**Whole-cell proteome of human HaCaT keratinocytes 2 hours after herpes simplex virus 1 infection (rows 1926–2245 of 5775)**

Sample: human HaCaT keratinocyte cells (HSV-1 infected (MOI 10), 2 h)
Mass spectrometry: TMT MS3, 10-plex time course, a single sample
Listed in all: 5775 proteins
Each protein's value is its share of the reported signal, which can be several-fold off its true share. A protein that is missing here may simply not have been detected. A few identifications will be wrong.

symbol	description	share (%)
GBP6	Guanylate-binding protein 6	0.013
SMG1	Serine/threonine-protein kinase SMG1	0.013
HAT1	Histone acetyltransferase type B catalytic subunit	0.013
GLMN	Glomulin	0.013
GNL1	Guanine nucleotide-binding protein-like 1	0.013
PPP2R5D	Serine/threonine-protein phosphatase 2A 56 kDa regulatory subunit delta isoform	0.013
LCMT1	Leucine carboxyl methyltransferase 1	0.013
CMPK1	UMP-CMP kinase	0.013
MYL12B	Myosin regulatory light chain 12B	0.013
GALNT3	Polypeptide N-acetylgalactosaminyltransferase 3	0.013
HMGN3	High mobility group nucleosome-binding domain-containing protein 3	0.013
LYPLA2	Acyl-protein thioesterase 2	0.013
FAM98A	Protein FAM98A	0.013
RNF213	E3 ubiquitin-protein ligase RNF213	0.013
DHX37	Probable ATP-dependent RNA helicase DHX37	0.013
RPS6KA3	Ribosomal protein S6 kinase alpha-3	0.013
EHMT1	Histone-lysine N-methyltransferase EHMT1	0.013
HNRNPLL	Heterogeneous nuclear ribonucleoprotein L-like	0.013
RPS6KA4	Ribosomal protein S6 kinase alpha-4	0.013
AASDHPPT	L-aminoadipate-semialdehyde dehydrogenase-phosphopantetheinyl transferase	0.013
CUL5	Cullin-5	0.013
WDR47	WD repeat-containing protein 47	0.013
KPNA3	Importin subunit alpha-4	0.013
ELP3	Elongator complex protein 3	0.013
CALCOCO2	Calcium-binding and coiled-coil domain-containing protein 2	0.013
NELFA	Negative elongation factor A	0.013
B2M	Beta-2-microglobulin	0.013
ZNF185	Zinc finger protein 185	0.013
COG5	Conserved oligomeric Golgi complex subunit 5	0.013
RBM5	RNA-binding protein 5	0.013
NT5C2	Cytosolic purine 5'-nucleotidase	0.013
TTF2	Transcription termination factor 2	0.013
HEATR3	HEAT repeat-containing protein 3	0.013
EIF2B1	Translation initiation factor eIF2B subunit alpha	0.013
GALNT5	Polypeptide N-acetylgalactosaminyltransferase 5	0.013
LMAN2	Vesicular integral-membrane protein VIP36	0.013
COIL	Coilin	0.013
PCK2	Phosphoenolpyruvate carboxykinase [GTP], mitochondrial	0.013
ATP6V1H	V-type proton ATPase subunit H	0.013
KIF13B	Kinesin-like protein KIF13B	0.013
RBM22	Pre-mRNA-splicing factor RBM22	0.013
NDUFV3	NADH dehydrogenase [ubiquinone] flavoprotein 3, mitochondrial	0.013
PEX19	Peroxisomal biogenesis factor 19	0.013
RNASEH2B	Ribonuclease H2 subunit B	0.013
PDCD5	Programmed cell death protein 5	0.013
HERC4	Probable E3 ubiquitin-protein ligase HERC4	0.013
RHOG	Rho-related GTP-binding protein RhoG	0.013
EXOSC8	Exosome complex component RRP43	0.013
LBR	Delta(14)-sterol reductase LBR	0.013
ABI1	Abl interactor 1	0.013
HADH	Hydroxyacyl-coenzyme A dehydrogenase, mitochondrial	0.013
PPP1R7	Protein phosphatase 1 regulatory subunit 7	0.013
FAF1	FAS-associated factor 1	0.013
SMAP	Small acidic protein	0.013
CTSH	Pro-cathepsin H	0.013
NEDD8	Ubiquitin-like protein NEDD8	0.013
MOGS	Mannosyl-oligosaccharide glucosidase	0.013
MEAK7	MTOR-associated protein MEAK7	0.013
ATP2B1	Plasma membrane calcium-transporting ATPase 1	0.013
PTGR1	Prostaglandin reductase 1	0.013
MAP3K7	Mitogen-activated protein kinase kinase kinase 7	0.013
COG3	Conserved oligomeric Golgi complex subunit 3	0.013
CERT1	Ceramide transfer protein	0.013
TIMM8A	Mitochondrial import inner membrane translocase subunit Tim8 A	0.013
PPIG	Peptidyl-prolyl cis-trans isomerase G	0.013
PDLIM4	PDZ and LIM domain protein 4	0.013
SRRM1	Serine/arginine repetitive matrix protein 1	0.013
MTR	Methionine synthase	0.013
TRIM26	Tripartite motif-containing protein 26	0.013
NCAPG	Condensin complex subunit 3	0.013
METTL3	N(6)-adenosine-methyltransferase catalytic subunit METTL3	0.013
SPR	Sepiapterin reductase	0.013
ATP6V1D	V-type proton ATPase subunit D	0.013
PRPSAP1	Phosphoribosyl pyrophosphate synthase-associated protein 1	0.013
REEP5	Receptor expression-enhancing protein 5	0.013
TXLNG	Gamma-taxilin	0.013
REXO2	Oligoribonuclease, mitochondrial	0.013
PRIM1	DNA primase small subunit	0.013
OXR1	Oxidation resistance protein 1	0.013
SPART	Spartin	0.013
TMX2	Thioredoxin-related transmembrane protein 2	0.013
LMAN1	Protein ERGIC-53	0.013
SF3B5	Splicing factor 3B subunit 5	0.013
HDAC1	Histone deacetylase 1	0.013
YY1	Transcriptional repressor protein YY1	0.013
RPA2	Replication protein A 32 kDa subunit	0.013
AK4	Adenylate kinase 4, mitochondrial	0.013
CCDC91	Coiled-coil domain-containing protein 91	0.013
CPSF7	Cleavage and polyadenylation specificity factor subunit 7	0.013
CRYBG3	Very large A-kinase anchor protein	0.013
VPS4A	Vacuolar protein sorting-associated protein 4A	0.013
VPS18	Vacuolar protein sorting-associated protein 18 homolog	0.013
ITSN2	Intersectin-2	0.013
PTGES2	Prostaglandin E synthase 2	0.013
NBAS	NBAS subunit of NRZ tethering complex	0.013
GTF3C5	General transcription factor 3C polypeptide 5	0.013
DPYSL3	Dihydropyrimidinase-related protein 3	0.013
NOL6	Nucleolar protein 6	0.013
RIGI	Antiviral innate immune response receptor RIG-I	0.013
PDCL3	Phosducin-like protein 3	0.013
WTAP	Pre-mRNA-splicing regulator WTAP	0.013
BCAS2	Pre-mRNA-splicing factor SPF27	0.013
ARPP19	cAMP-regulated phosphoprotein 19	0.013
PDXK	Pyridoxal kinase	0.013
MGME1	Mitochondrial genome maintenance exonuclease 1	0.013
RPLP1	Large ribosomal subunit protein P1	0.013
BBX	HMG box transcription factor BBX	0.013
SIRT1	NAD-dependent protein deacetylase sirtuin-1	0.013
SNU13	NHP2-like protein 1	0.013
RPS27	Small ribosomal subunit protein eS27	0.013
RAI1	Retinoic acid-induced protein 1	0.013
HSD17B12	Very-long-chain 3-oxoacyl-CoA reductase	0.013
TCAF1	TRPM8 channel-associated factor 1	0.013
NUP35	Nucleoporin NUP35	0.013
CFDP1	Craniofacial development protein 1	0.013
HRAS	GTPase HRas	0.012
PIK3R4	Phosphoinositide 3-kinase regulatory subunit 4	0.012
ATOX1	Copper transport protein ATOX1	0.012
PTMA	Prothymosin alpha	0.012
OCLN	Occludin	0.012
IDI1	Isopentenyl-diphosphate Delta-isomerase 1	0.012
BTAF1	TATA-binding protein-associated factor 172	0.012
KIAA1217	Sickle tail protein homolog	0.012
GNB3	Guanine nucleotide-binding protein G(I)/G(S)/G(T) subunit beta-3	0.012
VAC14	Protein VAC14 homolog	0.012
INCENP	Inner centromere protein	0.012
MRPS7	Small ribosomal subunit protein uS7m	0.012
MAPK3	Mitogen-activated protein kinase 3	0.012
SPC24	Kinetochore protein Spc24	0.012
ANP32E	Acidic leucine-rich nuclear phosphoprotein 32 family member E	0.012
IMP4	U3 small nucleolar ribonucleoprotein protein IMP4	0.012
DIABLO	Diablo IAP-binding mitochondrial protein	0.012
EXOC8	Exocyst complex component 8	0.012
SRFBP1	Serum response factor-binding protein 1	0.012
CCDC186	Coiled-coil domain-containing protein 186	0.012
RBM8A	RNA-binding protein 8A	0.012
CBR3	Carbonyl reductase [NADPH] 3	0.012
CPT2	Carnitine O-palmitoyltransferase 2, mitochondrial	0.012
SEPTIN10	Septin-10	0.012
CORO7	Coronin-7	0.012
VPS33A	Vacuolar protein sorting-associated protein 33A	0.012
XAB2	Pre-mRNA-splicing factor SYF1	0.012
RBBP4	Histone-binding protein RBBP4	0.012
MRPS35	Small ribosomal subunit protein mS35	0.012
CAMSAP1	Calmodulin-regulated spectrin-associated protein 1	0.012
LEO1	RNA polymerase-associated protein LEO1	0.012
MAPKAPK2	MAP kinase-activated protein kinase 2	0.012
MRPS11	Small ribosomal subunit protein uS11m	0.012
MT1A	Metallothionein-1A	0.012
CKAP2	Cytoskeleton-associated protein 2	0.012
UBE2V2	Ubiquitin-conjugating enzyme E2 variant 2	0.012
LZTFL1	Leucine zipper transcription factor-like protein 1	0.012
NSA2	Ribosome biogenesis protein NSA2 homolog	0.012
DYNC2H1	Cytoplasmic dynein 2 heavy chain 1	0.012
RABEPK	Rab9 effector protein with kelch motifs	0.012
PHF3	PHD finger protein 3	0.012
MRPL19	Large ribosomal subunit protein bL19m	0.012
MRPL1	Large ribosomal subunit protein uL1m	0.012
CDK13	Cyclin-dependent kinase 13	0.012
NAA50	N-alpha-acetyltransferase 50	0.012
PSMB5	Proteasome subunit beta type-5	0.012
CHEK1	Serine/threonine-protein kinase Chk1	0.012
KIF1B	Kinesin-like protein KIF1B	0.012
PIN1	Peptidyl-prolyl cis-trans isomerase NIMA-interacting 1	0.012
HMOX2	Heme oxygenase 2	0.012
RCOR1	REST corepressor 1	0.012
CNOT3	CCR4-NOT transcription complex subunit 3	0.012
TFB2M	Dimethyladenosine transferase 2, mitochondrial	0.012
ALDH4A1	Delta-1-pyrroline-5-carboxylate dehydrogenase, mitochondrial	0.012
HECTD3	E3 ubiquitin-protein ligase HECTD3	0.012
MPP7	MAGUK p55 subfamily member 7	0.012
H1-10	Histone H1.10	0.012
MICAL3	[F-actin]-monooxygenase MICAL3	0.012
SORD	Sorbitol dehydrogenase	0.012
NEDD4	E3 ubiquitin-protein ligase NEDD4	0.012
ITPR2	Inositol 1,4,5-trisphosphate-gated calcium channel ITPR2	0.012
USP22	Ubiquitin carboxyl-terminal hydrolase 22	0.012
SRP14	Signal recognition particle 14 kDa protein	0.012
NFXL1	NF-X1-type zinc finger protein NFXL1	0.012
POLR1B	DNA-directed RNA polymerase I subunit RPA2	0.012
SCAF8	SR-related and CTD-associated factor 8	0.012
WDR33	pre-mRNA 3' end processing protein WDR33	0.012
WDR11	WD repeat-containing protein 11	0.012
CAVIN3	Caveolae-associated protein 3	0.012
MOB1B	MOB kinase activator 1B	0.012
ANKMY2	Ankyrin repeat and MYND domain-containing protein 2	0.012
PIP4K2B	Phosphatidylinositol 5-phosphate 4-kinase type-2 beta	0.012
BPNT1	3'(2'),5'-bisphosphate nucleotidase 1	0.012
ATAD1	Outer mitochondrial transmembrane helix translocase	0.012
FNDC3A	Fibronectin type-III domain-containing protein 3A	0.012
POFUT1	GDP-fucose protein O-fucosyltransferase 1	0.012
DRG1	Developmentally-regulated GTP-binding protein 1	0.012
AFG3L2	Mitochondrial inner membrane m-AAA protease component AFG3L2	0.012
C2CD5	C2 domain-containing protein 5	0.012
MYL6B	Myosin light chain 6B	0.012
CDH13	Cadherin-13	0.012
LEMD3	Inner nuclear membrane protein Man1	0.012
SAAL1	Protein SAAL1	0.012
MRPL9	Large ribosomal subunit protein bL9m	0.012
DCPS	m7GpppX diphosphatase	0.012
OXA1L	Mitochondrial inner membrane protein OXA1L	0.012
MOCS3	Adenylyltransferase and sulfurtransferase MOCS3	0.012
PDHB	Pyruvate dehydrogenase E1 component subunit beta, mitochondrial	0.012
CARMIL1	F-actin-uncapping protein LRRC16A	0.012
PTRH2	Peptidyl-tRNA hydrolase 2, mitochondrial	0.012
PAFAH1B2	Platelet-activating factor acetylhydrolase IB subunit alpha2	0.012
INTS3	Integrator complex subunit 3	0.012
OXSR1	Serine/threonine-protein kinase OSR1	0.012
SDE2	Splicing regulator SDE2	0.012
MTIF2	Translation initiation factor IF-2, mitochondrial	0.012
URB1	Nucleolar pre-ribosomal-associated protein 1	0.012
TRMT1L	tRNA (guanine(27)-N(2))-dimethyltransferase	0.012
DOCK5	Dedicator of cytokinesis protein 5	0.012
ACBD5	Acyl-CoA-binding domain-containing protein 5	0.012
NUP210	Nuclear pore membrane glycoprotein 210	0.012
ARPC5L	Actin-related protein 2/3 complex subunit 5-like protein	0.012
MAEA	E3 ubiquitin-protein transferase MAEA	0.012
SUCLG2	Succinate--CoA ligase [GDP-forming] subunit beta, mitochondrial	0.012
PCNT	Pericentrin	0.012
GET3	ATPase GET3	0.012
NUCB2	Nucleobindin-2	0.012
IDH2	Isocitrate dehydrogenase [NADP], mitochondrial	0.012
UFC1	Ubiquitin-fold modifier-conjugating enzyme 1	0.012
TASOR2	Protein TASOR 2	0.012
DIS3L2	DIS3-like exonuclease 2	0.012
FASTKD2	FAST kinase domain-containing protein 2, mitochondrial	0.012
POLR3A	DNA-directed RNA polymerase III subunit RPC1	0.012
CRKL	Crk-like protein	0.012
UTP3	Something about silencing protein 10	0.012
SCAF1	Splicing factor, arginine/serine-rich 19	0.012
CALD1	Caldesmon	0.012
TNS4	Tensin-4	0.012
ATP5MJ	ATP synthase F(0) complex subunit j, mitochondrial	0.012
ALDH2	Aldehyde dehydrogenase, mitochondrial	0.012
ARHGAP35	Rho GTPase-activating protein 35	0.012
TBL1XR1	F-box-like/WD repeat-containing protein TBL1XR1	0.012
TMED4	Transmembrane emp24 domain-containing protein 4	0.012
MAP4K5	Mitogen-activated protein kinase kinase kinase kinase 5	0.012
FMR1	Fragile X messenger ribonucleoprotein 1	0.012
PYM1	Partner of Y14 and mago	0.012
SFSWAP	Splicing factor, suppressor of white-apricot homolog	0.012
HERC1	Probable E3 ubiquitin-protein ligase HERC1	0.012
HSPA4L	Heat shock 70 kDa protein 4L	0.012
MBD2	Methyl-CpG-binding domain protein 2	0.012
RNASEH2A	Ribonuclease H2 subunit A	0.012
SNCG	Gamma-synuclein	0.012
DNAJC11	DnaJ homolog subfamily C member 11	0.012
SCD	Stearoyl-CoA desaturase	0.012
TAF6	Transcription initiation factor TFIID subunit 6	0.012
PLPBP	Pyridoxal phosphate homeostasis protein	0.012
POR	NADPH--cytochrome P450 reductase	0.012
COPS2	COP9 signalosome complex subunit 2	0.012
PPIL3	Peptidyl-prolyl cis-trans isomerase-like 3	0.012
GRB2	Growth factor receptor-bound protein 2	0.011
TMA16	Translation machinery-associated protein 16	0.011
ARID2	AT-rich interactive domain-containing protein 2	0.011
CNOT10	CCR4-NOT transcription complex subunit 10	0.011
MFN1	Mitofusin-1	0.011
RAB35	Ras-related protein Rab-35	0.011
PPP1R18	Phostensin	0.011
CWC22	Pre-mRNA-splicing factor CWC22 homolog	0.011
RBM15	RNA-binding protein 15	0.011
GATAD2B	Transcriptional repressor p66-beta	0.011
METAP1	Methionine aminopeptidase 1	0.011
COX7C	Cytochrome c oxidase subunit 7C, mitochondrial	0.011
PLRG1	Pleiotropic regulator 1	0.011
LNPEP	Leucyl-cystinyl aminopeptidase	0.011
CCDC25	Coiled-coil domain-containing protein 25	0.011
NDUFV2	NADH dehydrogenase [ubiquinone] flavoprotein 2, mitochondrial	0.011
AGFG1	Arf-GAP domain and FG repeat-containing protein 1	0.011
FNBP1L	Formin-binding protein 1-like	0.011
TBC1D4	TBC1 domain family member 4	0.011
ZC3H13	Zinc finger CCCH domain-containing protein 13	0.011
PRKRIP1	PRKR-interacting protein 1	0.011
MRPL45	Large ribosomal subunit protein mL45	0.011
TANC1	Protein TANC1	0.011
FHOD1	FH1/FH2 domain-containing protein 1	0.011
GNB2	Guanine nucleotide-binding protein G(I)/G(S)/G(T) subunit beta-2	0.011
CTSA	Lysosomal protective protein	0.011
SYNRG	Synergin gamma	0.011
ZMPSTE24	CAAX prenyl protease 1 homolog	0.011
GPT2	Alanine aminotransferase 2	0.011
NCOA3	Nuclear receptor coactivator 3	0.011
DYNLRB1	Dynein light chain roadblock-type 1	0.011
PFKFB3	6-phosphofructo-2-kinase/fructose-2,6-bisphosphatase 3	0.011
MRPS23	Small ribosomal subunit protein mS23	0.011
NUP37	Nucleoporin Nup37	0.011
RRP15	RRP15-like protein	0.011
SLC25A1	Tricarboxylate transport protein, mitochondrial	0.011
PDE12	2',5'-phosphodiesterase 12	0.011
UBE2C	Ubiquitin-conjugating enzyme E2 C	0.011
GNAS	Guanine nucleotide-binding protein G(s) subunit alpha isoforms short	0.011
FOXRED1	FAD-dependent oxidoreductase domain-containing protein 1	0.011
GOLIM4	Golgi integral membrane protein 4	0.011
GYG1	Glycogenin-1	0.011
SLAIN2	SLAIN motif-containing protein 2	0.011
THOC1	THO complex subunit 1	0.011
PTPN13	Tyrosine-protein phosphatase non-receptor type 13	0.011
SERPINB7	Serpin B7	0.011
PDIA6	Protein disulfide-isomerase A6	0.011
PAFAH1B3	Platelet-activating factor acetylhydrolase IB subunit alpha1	0.011
TSEN34	tRNA-splicing endonuclease subunit Sen34	0.011
YAP1	Transcriptional coactivator YAP1	0.011
CHD8	Chromodomain-helicase-DNA-binding protein 8	0.011
ALG5	Dolichyl-phosphate beta-glucosyltransferase	0.011
PPP6R3	Serine/threonine-protein phosphatase 6 regulatory subunit 3	0.011
UAP1	UDP-N-acetylhexosamine pyrophosphorylase	0.011
CSNK2A2	Casein kinase II subunit alpha'	0.011
MTHFS	5-formyltetrahydrofolate cyclo-ligase	0.011
PACSIN3	Protein kinase C and casein kinase substrate in neurons protein 3	0.011
NAE1	NEDD8-activating enzyme E1 regulatory subunit	0.011
CEP78	Centrosomal protein of 78 kDa	0.011
PUS1	Pseudouridylate synthase 1 homolog	0.011
PRKCI	Protein kinase C iota type	0.011
MRPL44	Large ribosomal subunit protein mL44	0.011
ATP5MG	ATP synthase F(0) complex subunit g, mitochondrial	0.011
ABI2	Abl interactor 2	0.011
TIPIN	TIMELESS-interacting protein	0.011
AK3	GTP:AMP phosphotransferase AK3, mitochondrial	0.011
PFKL	ATP-dependent 6-phosphofructokinase, liver type	0.011